Schizosaccharomyces pombe srp14, Signal recognition particle subunit srp14

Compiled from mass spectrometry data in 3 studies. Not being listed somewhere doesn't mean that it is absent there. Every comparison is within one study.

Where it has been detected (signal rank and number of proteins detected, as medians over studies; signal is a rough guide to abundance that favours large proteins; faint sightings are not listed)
  cultured cells | rank 1600 of 3000 (2 studies, 1400 to 1900)

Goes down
  Schizosaccharomyces pombe whole-cell lysates | phosphate-free medium for 12 h vs before starvation | 1.5-fold
  Schizosaccharomyces pombe whole-cell lysates | phosphate-free medium for 24 h vs before starvation | 1.8-fold